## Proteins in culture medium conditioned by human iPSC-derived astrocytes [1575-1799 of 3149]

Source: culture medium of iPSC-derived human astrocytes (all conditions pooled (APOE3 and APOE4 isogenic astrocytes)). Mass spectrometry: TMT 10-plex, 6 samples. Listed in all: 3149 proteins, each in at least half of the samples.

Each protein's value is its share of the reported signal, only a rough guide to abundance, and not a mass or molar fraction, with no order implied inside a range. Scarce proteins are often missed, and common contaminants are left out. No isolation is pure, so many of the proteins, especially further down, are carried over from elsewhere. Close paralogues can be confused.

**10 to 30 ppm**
AAK1, AP2-associated protein kinase 1
AAMDC, Mth938 domain-containing protein
ABI3BP, Target of Nesh-SH3
ABR, Active breakpoint cluster region-related protein
ABRAXAS2, BRISC complex subunit Abraxas 2
ACOT1, Acyl-coenzyme A thioesterase 1
ACTL6A, Actin-like protein 6A
ADAM19, Disintegrin and metalloproteinase domain-containing protein 19
ADGRG1, Adhesion G-protein coupled receptor G1
AFDN, Afadin
AKR7A2, Aflatoxin B1 aldehyde reductase member 2
ANKRD50, Ankyrin repeat domain-containing protein 50
ANTXR1, Anthrax toxin receptor 1
ANXA4, Annexin A4
AP3D1, AP-3 complex subunit delta-1
ARFIP2, Arfaptin-2
ARHGAP1, Rho GTPase-activating protein 1
ARL6IP1, ADP-ribosylation factor-like protein 6-interacting protein 1
ATP5PF, ATP synthase peripheral stalk subunit F6, mitochondrial
ATXN2L, Ataxin-2-like protein
ATXN7, Ataxin-7
BAG2, BAG family molecular chaperone regulator 2
BLMH, Bleomycin hydrolase
BPHL, Serine hydrolase BPHL
BST2, Bone marrow stromal antigen 2
CA2, Carbonic anhydrase 2
CARHSP1, Calcium-regulated heat-stable protein 1
CCAR2, Cell cycle and apoptosis regulator protein 2
CCS, Copper chaperone for superoxide dismutase
CD2AP, CD2-associated protein
CHD2, Chromodomain-helicase-DNA-binding protein 2
CIAPIN1, Anamorsin
CLASP1, CLIP-associating protein 1
CLEC3B, Tetranectin
CNPY4, Protein canopy homolog 4
COPZ1, Coatomer subunit zeta-1
COX5A, Cytochrome c oxidase subunit 5A, mitochondrial
CPOX, Oxygen-dependent coproporphyrinogen-III oxidase, mitochondrial
CPSF7, Cleavage and polyadenylation specificity factor subunit 7
CRAT, Carnitine O-acetyltransferase
CSTF3, Cleavage stimulation factor subunit 3
CTPS2, CTP synthase 2
CUL1, Cullin-1
CUL2, Cullin-2
CYCS, Cytochrome c
DCPS, m7GpppX diphosphatase
DCTD, Deoxycytidylate deaminase
DDX27, Probable ATP-dependent RNA helicase DDX27
DENND5A, DENN domain-containing protein 5A
DNAJA1, DnaJ homolog subfamily A member 1
DNM2, Dynamin-2
DSG2, Desmoglein-2
DTYMK, Thymidylate kinase
DYNC1LI1, Cytoplasmic dynein 1 light intermediate chain 1
ECPAS, Proteasome adapter and scaffold protein ECM29
EFHD1, EF-hand domain-containing protein D1
EIF2AK4, eIF-2-alpha kinase GCN2
EIF3K, Eukaryotic translation initiation factor 3 subunit K
ELMOD2, ELMO domain-containing protein 2
ELOC, Elongin-C
EMILIN1, EMILIN-1
ENOPH1, Enolase-phosphatase E1
ENTPD6, Ectonucleoside triphosphate diphosphohydrolase 6
EPHA5, Ephrin type-A receptor 5
ERBB4, Receptor tyrosine-protein kinase erbB-4
ETFA, Electron transfer flavoprotein subunit alpha, mitochondrial
FAF1, FAS-associated factor 1
FAHD1, Oxaloacetate tautomerase FAHD1, mitochondrial
FNBP1, Formin-binding protein 1
GCLM, Glutamate--cysteine ligase regulatory subunit
GDF11, Growth/differentiation factor 11
GGA1, ADP-ribosylation factor-binding protein GGA1
GLB1, Beta-galactosidase
GPX4, Phospholipid hydroperoxide glutathione peroxidase GPX4
GSDME, Gasdermin-E
GSTT2B/GSTT2, Glutathione S-transferase theta-2B
GTF2I, General transcription factor II-I
H1-0, Histone H1.0
H3-3A, Histone H3.3
HDLBP, Vigilin
IARS2, Isoleucine--tRNA ligase, mitochondrial
IDUA, Alpha-L-iduronidase
IGDCC4, Immunoglobulin superfamily DCC subclass member 4
IMPDH2, Inosine-5'-monophosphate dehydrogenase 2
ISYNA1, Inositol-3-phosphate synthase 1
ITGB4, Integrin beta-4
KRT18, Keratin, type I cytoskeletal 18
LAMTOR1, Ragulator complex protein LAMTOR1
LAMTOR2, Ragulator complex protein LAMTOR2
LCA5, Lebercilin
LDHA, L-lactate dehydrogenase A chain
LGI3, Leucine-rich repeat LGI family member 3
LIMCH1, LIM and calponin homology domains-containing protein 1
LIMS1, LIM and senescent cell antigen-like-containing domain protein 1
LLGL1, Lethal(2) giant larvae protein homolog 1
LMAN1, Protein ERGIC-53
MAGOH, Protein mago nashi homolog
MCM2, DNA replication licensing factor MCM2
MCM4, DNA replication licensing factor MCM4
MDC1, Mediator of DNA damage checkpoint protein 1
METRNL, Meteorin-like protein
MMUT, Methylmalonyl-CoA mutase, mitochondrial
MPG, DNA-3-methyladenine glycosylase
MRPL49, Large ribosomal subunit protein mL49
MTM1, Myotubularin
MYEF2, Myelin expression factor 2
MYG1, MYG1 exonuclease
MYLK, Myosin light chain kinase, smooth muscle
NADK2, NAD kinase 2, mitochondrial
NAGK, N-acetyl-D-glucosamine kinase
NCK1, SH2/SH3 adapter protein NCK1
NDE1, Nuclear distribution protein nudE homolog 1
NEBL, Nebulette
NEK9, Serine/threonine-protein kinase Nek9
NEU1, Sialidase-1
NEXN, Nexilin
NFU1, NFU1 iron-sulfur cluster scaffold homolog, mitochondrial
NLGN3, Neuroligin-3
NSUN2, RNA cytosine C(5)-methyltransferase NSUN2
NT5C2, Cytosolic purine 5'-nucleotidase
NTN3, Netrin-3
NUDT9, ADP-ribose pyrophosphatase, mitochondrial
OLFM2, Noelin-2
P4HA1, Prolyl 4-hydroxylase subunit alpha-1
PAF1, RNA polymerase II-associated factor 1 homolog
PCDH19, Protocadherin-19
PCDHGA10/PCDHGA11, Protocadherin gamma-A10
PEX11B, Peroxisomal membrane protein 11B
PGRMC1, Membrane-associated progesterone receptor component 1
PLCG1, 1-phosphatidylinositol 4,5-bisphosphate phosphodiesterase gamma-1
PLXNA1, Plexin-A1
PPCS, Phosphopantothenate--cysteine ligase
PPIE, Peptidyl-prolyl cis-trans isomerase E
PPL, Periplakin
PPM1L, Protein phosphatase 1L
PPP1CA, Serine/threonine-protein phosphatase PP1-alpha catalytic subunit
PPP2CB, Serine/threonine-protein phosphatase 2A catalytic subunit beta isoform
PPP2R5D, Serine/threonine-protein phosphatase 2A 56 kDa regulatory subunit delta isoform
PPP4R3A, Serine/threonine-protein phosphatase 4 regulatory subunit 3A
PPP6R3, Serine/threonine-protein phosphatase 6 regulatory subunit 3
PRRC2C, Protein PRRC2C
PSMA2, Proteasome subunit alpha type-2
PSMB4, Proteasome subunit beta type-4
PSMB7, Proteasome subunit beta type-7
PSMC6, 26S proteasome regulatory subunit 10B
PTPN12, Tyrosine-protein phosphatase non-receptor type 12
PTRHD1, Putative peptidyl-tRNA hydrolase PTRHD1
PURA, Transcriptional activator protein Pur-alpha
QKI, KH domain-containing RNA-binding protein QKI
RAD23A, UV excision repair protein RAD23 homolog A
RALY, RNA-binding protein Raly
RAP1B/RAP1BL, Ras-related protein Rap-1b
RAP1GDS1, Rap1 GTPase-GDP dissociation stimulator 1
RBM17, Splicing factor 45
RBMXL1, RNA binding motif protein, X-linked-like-1
RECQL, ATP-dependent DNA helicase Q1
RNF214, RING finger protein 214
RPE, Ribulose-phosphate 3-epimerase
RPL10, Large ribosomal subunit protein uL16
RPL28, Large ribosomal subunit protein eL28
RPL34, Large ribosomal subunit protein eL34
RPL35A, Large ribosomal subunit protein eL33
RPRD1B, Regulation of nuclear pre-mRNA domain-containing protein 1B
RPS15A, Small ribosomal subunit protein uS8
RPS21, Small ribosomal subunit protein eS21
RRP1B, Ribosomal RNA processing protein 1 homolog B
S100A2, Protein S100-A2
SARM1, NAD(+) hydrolase SARM1
SART3, Spliceosome associated factor 3, U4/U6 recycling protein
SCPEP1, Retinoid-inducible serine carboxypeptidase
SEC24D, Protein transport protein Sec24D
SELENOM, Selenoprotein M
SEMA3D, Semaphorin-3D
SEPHS1, Selenide, water dikinase 1
SEPTIN6, Septin-6
SH3BGRL2, SH3 domain-binding glutamic acid-rich-like protein 2
SH3GLB1, Endophilin-B1
SH3PXD2B, SH3 and PX domain-containing protein 2B
SHMT2, Serine hydroxymethyltransferase, mitochondrial
SLC12A2, Solute carrier family 12 member 2
SLK, STE20-like serine/threonine-protein kinase
SMPD1, Sphingomyelin phosphodiesterase
SNRPA1, U2 small nuclear ribonucleoprotein A'
SNRPB2, U2 small nuclear ribonucleoprotein B''
SNRPC, U1 small nuclear ribonucleoprotein C
SNRPD3, Small nuclear ribonucleoprotein Sm D3
SNRPE, Small nuclear ribonucleoprotein E
SNW1, SNW domain-containing protein 1
SORL1, Sortilin-related receptor
SPRYD4, SPRY domain-containing protein 4
SRP54, Signal recognition particle subunit SRP54
SRRT, Serrate RNA effector molecule homolog
SRSF11, Serine/arginine-rich splicing factor 11
SSRP1, FACT complex subunit SSRP1
STK10, Serine/threonine-protein kinase 10
STUB1, E3 ubiquitin-protein ligase CHIP
SWAP70, Switch-associated protein 70
SYMPK, Symplekin
SYNPO, Synaptopodin
TAB1, TGF-beta-activated kinase 1 and MAP3K7-binding protein 1
TBL1XR1, F-box-like/WD repeat-containing protein TBL1XR1
TCEAL3/TCEAL5/TCEAL6, Transcription elongation factor A protein-like 3
THTPA, Thiamine-triphosphatase
TIAL1, Nucleolysin TIAR
TJP2, Tight junction protein 2
TLL2, Tolloid-like protein 2
TOR1A, Torsin-1A
TRADD, Tumor necrosis factor receptor type 1-associated DEATH domain protein
TRIAP1, TP53-regulated inhibitor of apoptosis 1
TRIO, Triple functional domain protein
TRIR, Telomerase RNA component interacting RNase
TSPO, Translocator protein
TUBA4A, Tubulin alpha-4A chain
TXNRD1, Thioredoxin reductase 1, cytoplasmic
UFC1, Ubiquitin-fold modifier-conjugating enzyme 1
ULBP2/RAET1G/RAET1L, UL16-binding protein 2
UNC119B, Protein unc-119 homolog B
UPP1, Uridine phosphorylase 1
USP7, Ubiquitin carboxyl-terminal hydrolase 7
VAMP7, Vesicle-associated membrane protein 7
VAT1L, Synaptic vesicle membrane protein VAT-1 homolog-like
VPS13C, Intermembrane lipid transfer protein VPS13C
VPS26A, Vacuolar protein sorting-associated protein 26A
YLPM1, YLP motif-containing protein 1
ZPR1, Zinc finger protein ZPR1